## AK3, GTP:AMP phosphotransferase AK3, mitochondrial in Chlorocebus sabaeus [A0A0D9R8W5]

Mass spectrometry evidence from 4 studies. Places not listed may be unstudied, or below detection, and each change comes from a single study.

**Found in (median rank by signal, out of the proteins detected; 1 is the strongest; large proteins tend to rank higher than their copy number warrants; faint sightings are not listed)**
• Vero E6 cells (Chlorocebus sabaeus with Severe acute respiratory syndrome coronavirus 2) — #750 of 4400 (3 studies, 490 to 1100)
• COS-7 cells — #1200 of 7900 (1 study)
• Vero E6 cells — #1600 of 5100 (2 studies, 660 to 2400)